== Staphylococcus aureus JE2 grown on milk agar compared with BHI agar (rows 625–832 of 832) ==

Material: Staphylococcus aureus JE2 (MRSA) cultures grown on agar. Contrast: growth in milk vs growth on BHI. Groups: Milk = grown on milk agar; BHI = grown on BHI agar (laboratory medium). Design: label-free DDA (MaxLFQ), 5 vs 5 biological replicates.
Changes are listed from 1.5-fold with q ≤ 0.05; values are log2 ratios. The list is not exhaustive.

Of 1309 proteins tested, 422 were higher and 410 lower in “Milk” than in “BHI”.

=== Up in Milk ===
- SAUSA300_0574 phosphomevalonate kinase  +0.9, 5/5 agree, q=0.01
- polA DNA polymerase I  +0.9, 5/5 agree, q=7e-05
- uvrA UvrABC system protein A  +0.9, 5/5 agree, q=2e-05
- fdhD Sulfur carrier protein FdhD  +0.9, 5/5 agree, q=0.03
- dinG 3'-5' exonuclease DinG  +0.9, 5/5 agree, q=0.0004
- SAUSA300_1524 CBS domain pair protein  +0.9, 5/5 agree, q=0.001
- panC Pantothenate synthetase  +0.9, 5/5 agree, q=0.0001
- ftsA Cell division protein FtsA  +0.9, 5/5 agree, q=3e-05
- purE N5-carboxyaminoimidazole ribonucleotide mutase  +0.9, 5/5 agree, q=0.004
- ispE Putative 4-diphosphocytidyl-2-C-methyl-D-erythritol kinase  +0.9, 5/5 agree, q=0.0009
- SAUSA300_0702 Urea amidolyase-related protein  +0.9, 5/5 agree, q=0.0008
- glpD Aerobic glycerol-3-phosphate dehydrogenase  +0.9, 5/5 agree, q=0.0005
- coaBC Coenzyme A biosynthesis bifunctional protein CoaBC  +0.9, 5/5 agree, q=5e-05
- SAUSA300_1780 Serine hydrolase family protein  +0.9, 5/5 agree, q=0.009
- mnmE tRNA modification GTPase MnmE  +0.9, 5/5 agree, q=0.0002
- rnj1 Ribonuclease J 1  +0.9, 5/5 agree, q=5e-05
- SAUSA300_1916 Aminotransferase  +0.9, 5/5 agree, q=0.0002
- lacA Galactose-6-phosphate isomerase subunit LacA  +0.9, 4/4 agree, q=0.03
- nanE Putative N-acetylmannosamine-6-phosphate 2-epimerase  +0.9, 5/5 agree, q=0.02
- mutS DNA mismatch repair protein MutS  +0.9, 5/5 agree, q=0.003
- SAUSA300_0620 ABC transporter ATP-binding protein  +0.9, 5/5 agree, q=0.0001
- hslU ATP-dependent protease ATPase subunit HslU  +0.9, 5/5 agree, q=6e-05
- SAUSA300_2504 Acyltransferase  +0.9, 4/5 agree, q=0.02
- SAUSA300_1464 Dihydrolipoamide acetyltransferase component of pyruvate dehydrogenase complex  +0.9, 5/5 agree, q=0.0001
- gntR Gluconate operon transcriptional repressor  +0.8, 5/5 agree, q=0.004
- SAUSA300_1623 Uncharacterized protein  +0.8, 5/5 agree, q=0.02
- SAUSA300_1700 Polysaccharide biosynthesis protein  +0.8, 3/3 agree, q=0.04
- SAUSA300_2215 Glyoxalase-like domain-containing protein  +0.8, 5/5 agree, q=0.002
- SAUSA300_2557 ABC transporter protein  +0.8, 3/3 agree, q=0.04
- pyrR Bifunctional protein PyrR  +0.8, 5/5 agree, q=0.003
- rbsK Ribokinase  +0.8, 5/5 agree, q=0.0006
- dnaB Replicative DNA helicase  +0.8, 5/5 agree, q=0.0003
- ftnA Bacterial non-heme ferritin  +0.8, 5/5 agree, q=0.0002
- SAUSA300_2432 8-oxo-dGTP diphosphatase  +0.8, 5/5 agree, q=0.0006
- SAUSA300_1116 Thiamine pyrophosphokinase  +0.8, 5/5 agree, q=0.02
- secA1 Protein translocase subunit SecA 1  +0.8, 5/5 agree, q=2e-05
- mcsB Protein-arginine kinase  +0.8, 5/5 agree, q=0.0009
- mvk mevalonate kinase  +0.8, 4/5 agree, q=0.007
- aroK Shikimate kinase  +0.8, 5/5 agree, q=0.02
- era GTPase Era  +0.8, 5/5 agree, q=0.002
- sufD FeS assembly protein SufD  +0.8, 5/5 agree, q=0.0001
- nadK NAD kinase  +0.8, 5/5 agree, q=0.005
- SAUSA300_0846 Na+/H+ antiporter family protein  +0.8, 5/5 agree, q=0.05
- SAUSA300_0517 Putative TrmH family tRNA/rRNA methyltransferase  +0.8, 5/5 agree, q=0.0006
- gcvPB Probable glycine dehydrogenase (decarboxylating) subunit 2  +0.8, 5/5 agree, q=0.0004
- SAUSA300_0844 Type II NADH:quinone oxidoreductase  +0.8, 5/5 agree, q=4e-05
- SAUSA300_2289 DUF805 domain-containing protein  +0.8, 5/5 agree, q=0.05
- SAUSA300_0828 5-nucleotidase family protein  +0.8, 5/5 agree, q=0.009
- xpt Xanthine phosphoribosyltransferase  +0.8, 5/5 agree, q=0.004
- sufC FeS assembly ATPase SufC  +0.8, 5/5 agree, q=0.0002
- codY Global transcriptional regulator CodY  +0.8, 5/5 agree, q=0.001
- hptR Transcriptional regulatory protein HptR  +0.8, 5/5 agree, q=0.002
- SAUSA300_2431 Putative helicase  +0.8, 5/5 agree, q=0.002
- scrB Sucrose-6-phosphate hydrolase  +0.8, 5/5 agree, q=0.0005
- SAUSA300_1136 Ribosome biogenesis GTPase A  +0.8, 5/5 agree, q=0.008
- recN DNA repair protein RecN  +0.8, 5/5 agree, q=0.006
- spxA Global transcriptional regulator Spx  +0.8, 5/5 agree, q=0.003
- SAUSA300_1247 Thioesterase domain-containing protein  +0.8, 5/5 agree, q=0.002
- cshA DEAD-box ATP-dependent RNA helicase CshA  +0.7, 5/5 agree, q=0.0002
- sarR HTH-type transcriptional regulator SarR  +0.7, 5/5 agree, q=0.0005
- gtaB UTP--glucose-1-phosphate uridylyltransferase  +0.7, 5/5 agree, q=0.006
- SAUSA300_0542 Deoxynucleoside kinase family protein  +0.7, 5/5 agree, q=0.04
- SAUSA300_0538 Uncharacterized epimerase/dehydratase SAUSA300_0538  +0.7, 5/5 agree, q=0.001
- SAUSA300_1302 Uncharacterized protein SAUSA300_1302  +0.7, 5/5 agree, q=0.0008
- gyrA DNA gyrase subunit A  +0.7, 5/5 agree, q=0.0005
- topB DNA topoisomerase 3  +0.7, 5/5 agree, q=0.005
- SAUSA300_1654 Uncharacterized peptidase SAUSA300_1654  +0.7, 5/5 agree, q=0.0006
- SAUSA300_1793 Calcineurin-like phosphoesterase domain-containing protein  +0.7, 5/5 agree, q=0.0001
- mecA Penicillin-binding protein 2  +0.7, 5/5 agree, q=0.003
- dnaI Primosomal protein DnaI  +0.7, 5/5 agree, q=0.006
- SAUSA300_1023 16S rRNA (Guanine(966)-N(2))-methyltransferase RsmD  +0.7, 5/5 agree, q=0.001
- uvrB UvrABC system protein B  +0.7, 5/5 agree, q=0.004
- SAUSA300_0372 Putative lipoprotein  +0.7, 5/5 agree, q=0.02
- trmR tRNA 5-hydroxyuridine methyltransferase  +0.7, 5/5 agree, q=0.02
- ccpA Catabolite control protein A  +0.7, 5/5 agree, q=0.0005
- SAUSA300_1470 Geranyltranstransferase  +0.7, 5/5 agree, q=0.005
- SAUSA300_1656 Putative universal stress protein SAUSA300_1656  +0.7, 5/5 agree, q=0.004
- rpiA Ribose-5-phosphate isomerase A  +0.7, 5/5 agree, q=0.009
- fmt Methionyl-tRNA formyltransferase  +0.7, 5/5 agree, q=0.001
- pepF Oligopeptidase F  +0.7, 5/5 agree, q=0.0003
- SAUSA300_2257 DUF1641 domain-containing protein  +0.7, 5/5 agree, q=0.005
- gyrB DNA gyrase subunit B  +0.6, 5/5 agree, q=0.002
- tagH Teichoic acids export ATP-binding protein TagH  +0.6, 5/5 agree, q=0.002
- SAUSA300_2094 EVE domain-containing protein  +0.6, 5/5 agree, q=0.0006
- pcrA ATP-dependent DNA helicase  +0.6, 5/5 agree, q=0.002
- SAUSA300_0027 Uncharacterized protein  +0.6, 5/5 agree, q=0.02
- rpmG2 Large ribosomal subunit protein bL33B  +0.6, 5/5 agree, q=0.01
- murT Lipid II isoglutaminyl synthase (glutamine-hydrolyzing) subunit MurT  +0.6, 5/5 agree, q=0.003
- SAUSA300_0711 Putative lipid kinase SAUSA300_0711  +0.6, 5/5 agree, q=0.003
- arlS Signal transduction histidine-protein kinase ArlS  +0.6, 5/5 agree, q=0.03
- SAUSA300_0317 MurR/RpiR family transcriptional regulator  +0.6, 5/5 agree, q=0.02
- guaA GMP synthase [glutamine-hydrolyzing]  +0.6, 5/5 agree, q=0.002
- SAUSA300_1651 CBS domain protein  +0.6, 5/5 agree, q=0.01
- upp Uracil phosphoribosyltransferase  +0.6, 5/5 agree, q=0.004
- SAUSA300_1171 Peptidase M16 C-terminal domain-containing protein  +0.6, 5/5 agree, q=0.006
- SAUSA300_1971 Endoribonuclease MazF  +0.6, 5/5 agree, q=0.04
- SAUSA300_0958 Transcriptional regulator  +0.6, 5/5 agree, q=0.009
- femX Lipid II:glycine glycyltransferase  +0.6, 5/5 agree, q=0.004
- SAUSA300_1359 Polyprenyl synthetase  +0.6, 5/5 agree, q=0.002
- SAUSA300_2070 Threonylcarbamoyl-AMP synthase  +0.6, 5/5 agree, q=0.008
- SAUSA300_0912 Enoyl-[acyl-carrier-protein] reductase  +0.6, 5/5 agree, q=0.002
- infB Translation initiation factor IF-2  +0.6, 5/5 agree, q=0.002
- SAUSA300_1585 THIF-type NAD/FAD binding fold domain-containing protein  +0.6, 5/5 agree, q=0.005
- tagA N-acetylglucosaminyldiphosphoundecaprenol N-acetyl-beta-D-mannosaminyltransferase  +0.6, 5/5 agree, q=0.01

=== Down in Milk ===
- SAUSA300_2269 Uncharacterized protein  -1.1, 3/3 agree, q=0.03
- SAUSA300_0377 Putative lipoprotein  -1.1, 5/5 agree, q=0.0006
- rplF Large ribosomal subunit protein uL6  -1.1, 5/5 agree, q=3e-06
- hprK HPr kinase/phosphorylase  -1.1, 5/5 agree, q=3e-05
- pyrF Orotidine 5'-phosphate decarboxylase  -1.1, 5/5 agree, q=0.0002
- SAUSA300_1342 YpoC-like domain-containing protein  -1.1, 5/5 agree, q=0.0006
- SAUSA300_0995 Dihydrolipoamide acetyltransferase component of pyruvate dehydrogenase complex  -1.1, 5/5 agree, q=1e-05
- SAUSA300_1581 Uncharacterized protein  -1.1, 5/5 agree, q=0.003
- lysS Lysine--tRNA ligase  -1.1, 5/5 agree, q=3e-05
- fabF 3-oxoacyl-[acyl-carrier-protein] synthase 2  -1.1, 5/5 agree, q=2e-05
- serS Serine--tRNA ligase  -1.1, 5/5 agree, q=5e-05
- SAUSA300_1304 Uncharacterized protein  -1.1, 5/5 agree, q=0.0003
- metS Methionine--tRNA ligase  -1.1, 5/5 agree, q=0.0001
- SAUSA300_1129 UPF0122 protein SAUSA300_1129  -1.1, 3/3 agree, q=0.01
- pepS Aminopeptidase PepS  -1.1, 5/5 agree, q=2e-05
- SAUSA300_1042 DNA polymerase beta  -1.1, 5/5 agree, q=0.005
- ptsI Phosphoenolpyruvate-protein phosphotransferase  -1.1, 5/5 agree, q=4e-05
- SAUSA300_0173 DUF4242 domain-containing protein  -1.1, 5/5 agree, q=9e-05
- SAUSA300_2422 Uncharacterized oxidoreductase SAUSA300_2422  -1.1, 5/5 agree, q=4e-05
- hutG Formimidoylglutamase  -1.0, 4/4 agree, q=0.001
- SAUSA300_1583 Rrf2 family transcriptional regulator  -1.0, 5/5 agree, q=0.0006
- rplW Large ribosomal subunit protein uL23  -1.0, 5/5 agree, q=0.004
- rpsJ Small ribosomal subunit protein uS10  -1.0, 5/5 agree, q=0.0002
- SAUSA300_1537 Ribosomal RNA small subunit methyltransferase E  -1.0, 2/2 agree, q=0.009
- ruvA Holliday junction branch migration complex subunit RuvA  -1.0, 5/5 agree, q=0.0005
- SAUSA300_1552 bis(5-nucleosyl)-tetraphosphatase (symmetrical)  -1.0, 5/5 agree, q=0.002
- SAUSA300_1975 Uncharacterized leukocidin-like protein 2  -1.0, 5/5 agree, q=0.003
- topA DNA topoisomerase 1  -1.0, 5/5 agree, q=0.0005
- sucD Succinate--CoA ligase  -1.0, 5/5 agree, q=3e-05
- SAUSA300_1203 DNA-binding protein  -0.9, 5/5 agree, q=0.003
- rimM Ribosome maturation factor RimM  -0.9, 5/5 agree, q=0.0003
- manA Mannose-6-phosphate isomerase  -0.9, 5/5 agree, q=0.0003
- alr Alanine racemase  -0.9, 4/4 agree, q=0.001
- SAUSA300_1888 His repressor  -0.9, 5/5 agree, q=0.0005
- atpH ATP synthase subunit delta  -0.9, 5/5 agree, q=0.001
- SAUSA300_2218 Staphylococcal accessory regulator  -0.9, 5/5 agree, q=0.001
- rsbV Anti-sigma factor antagonist  -0.9, 5/5 agree, q=0.002
- tetR Biofilm operon icaADBC HTH-type negative transcriptional regulator IcaR  -0.9, 5/5 agree, q=0.01
- SAUSA300_1248 Uncharacterized protein SAUSA300_1248  -0.9, 5/5 agree, q=0.003
- SAUSA300_1466 2-oxoisovalerate dehydrogenase subunit alpha  -0.9, 5/5 agree, q=0.007
- sek Staphylococcal enterotoxin K  -0.9, 5/5 agree, q=0.003
- SAUSA300_0593 Cytosolic protein  -0.9, 5/5 agree, q=0.03
- cysS Cysteine--tRNA ligase  -0.9, 5/5 agree, q=0.0002
- SAUSA300_1495 Uncharacterized protein  -0.9, 5/5 agree, q=0.0005
- pdxT Pyridoxal 5'-phosphate synthase subunit PdxT  -0.9, 5/5 agree, q=0.0001
- gap Glyceraldehyde-3-phosphate dehydrogenase  -0.9, 5/5 agree, q=6e-05
- nfo Probable endonuclease 4  -0.9, 5/5 agree, q=0.0002
- SAUSA300_0832 DUF86 domain-containing protein  -0.9, 5/5 agree, q=0.002
- SAUSA300_0923 Serine protease HtrA-like  -0.9, 5/5 agree, q=0.002
- rplA Large ribosomal subunit protein uL1  -0.9, 5/5 agree, q=0.0002
- argR Arginine repressor  -0.9, 5/5 agree, q=0.002
- ssaA Secretory antigen SsaA  -0.9, 5/5 agree, q=0.005
- vraR DNA-binding response regulator  -0.9, 5/5 agree, q=0.0002
- miaB tRNA-2-methylthio-N(6)-dimethylallyladenosine synthase  -0.9, 5/5 agree, q=0.01
- SAUSA300_1261 Putative glutamyl aminopeptidase  -0.9, 5/5 agree, q=0.0009
- folE2 GTP cyclohydrolase FolE2  -0.8, 5/5 agree, q=0.0001
- apt Adenine phosphoribosyltransferase  -0.8, 5/5 agree, q=0.0006
- SAUSA300_2327 Pyridoxamine 5-phosphate oxidase putative domain-containing protein  -0.8, 5/5 agree, q=0.0007
- SAUSA300_0672 HTH-type transcriptional regulator MgrA  -0.8, 5/5 agree, q=0.0002
- SAUSA300_1369 Pyridine nucleotide-disulfide oxidoreductase  -0.8, 5/5 agree, q=0.0007
- SAUSA300_1573 Putative pre-16S rRNA nuclease  -0.8, 5/5 agree, q=0.01
- tyrS Tyrosine--tRNA ligase  -0.8, 5/5 agree, q=0.0002
- folA Dihydrofolate reductase  -0.8, 5/5 agree, q=0.003
- msrA Peptide methionine sulfoxide reductase MsrA  -0.8, 5/5 agree, q=0.002
- plc 1-phosphatidylinositol phosphodiesterase  -0.8, 5/5 agree, q=0.05
- trpS Tryptophan--tRNA ligase  -0.8, 5/5 agree, q=0.0007
- SAUSA300_2315 Uncharacterized lipoprotein SAUSA300_2315  -0.8, 5/5 agree, q=0.03
- pheT Phenylalanine--tRNA ligase beta subunit  -0.8, 5/5 agree, q=0.001
- rplV Large ribosomal subunit protein uL22  -0.8, 5/5 agree, q=0.001
- nfrA NADPH-dependent oxidoreductase  -0.8, 4/5 agree, q=0.05
- rpsC Small ribosomal subunit protein uS3  -0.8, 5/5 agree, q=0.0002
- SAUSA300_0049 Uncharacterized protein  -0.8, 5/5 agree, q=0.04
- dnaJ Chaperone protein DnaJ  -0.8, 5/5 agree, q=0.001
- SAUSA300_1296 DUF1033 family protein  -0.8, 4/4 agree, q=0.006
- clpP ATP-dependent Clp protease proteolytic subunit  -0.8, 5/5 agree, q=0.002
- glmS Glutamine--fructose-6-phosphate aminotransferase [isomerizing]  -0.8, 5/5 agree, q=0.0008
- pyrD Dihydroorotate dehydrogenase (quinone)  -0.8, 5/5 agree, q=0.0001
- SAUSA300_2626 DinB-like domain-containing protein  -0.8, 5/5 agree, q=0.04
- rplS Large ribosomal subunit protein bL19  -0.7, 5/5 agree, q=0.005
- clpL ATP-dependent Clp protease ATP-binding subunit ClpL  -0.7, 5/5 agree, q=0.0005
- SAUSA300_1100 PhnB-like domain-containing protein  -0.7, 5/5 agree, q=0.006
- deoB Phosphopentomutase  -0.7, 5/5 agree, q=0.0008
- lipM Octanoyltransferase LipM  -0.7, 5/5 agree, q=0.005
- SAUSA300_2378 Uncharacterized protein  -0.7, 5/5 agree, q=0.005
- rplC Large ribosomal subunit protein uL3  -0.7, 5/5 agree, q=0.003
- fruB Tagatose-6-phosphate kinase  -0.7, 5/5 agree, q=0.01
- pyrG CTP synthase  -0.7, 5/5 agree, q=0.005
- srtA Sortase  -0.7, 5/5 agree, q=0.003
- rpoB DNA-directed RNA polymerase subunit beta  -0.7, 5/5 agree, q=0.002
- rplE Large ribosomal subunit protein uL5  -0.7, 5/5 agree, q=0.0003
- hflX GTPase HflX  -0.7, 5/5 agree, q=0.01
- atpA ATP synthase subunit alpha  -0.7, 5/5 agree, q=0.001
- nuc Thermonuclease  -0.7, 4/4 agree, q=0.03
- thiI Probable tRNA sulfurtransferase  -0.7, 5/5 agree, q=0.04
- SAUSA300_2485 Methylated-DNA--protein-cysteine methyltransferase  -0.7, 4/4 agree, q=0.02
- fabG 3-oxoacyl-[acyl-carrier-protein] reductase  -0.6, 5/5 agree, q=0.0004
- SAUSA300_0938 Phage protein  -0.6, 5/5 agree, q=0.007
- SAUSA300_0693 Putative lipoprotein  -0.6, 5/5 agree, q=0.03
- tkt Transketolase  -0.6, 5/5 agree, q=0.003
- SAUSA300_0602 Uncharacterized protein  -0.6, 5/5 agree, q=0.01
- SAUSA300_0786 Organic hydroperoxide resistance protein-like  -0.6, 5/5 agree, q=0.008
- rpsK Small ribosomal subunit protein uS11  -0.6, 5/5 agree, q=0.03
- tag DNA-3-methyladenine glycosidase  -0.6, 5/5 agree, q=0.005
- rpsA Small ribosomal subunit protein bS1  -0.6, 5/5 agree, q=0.0005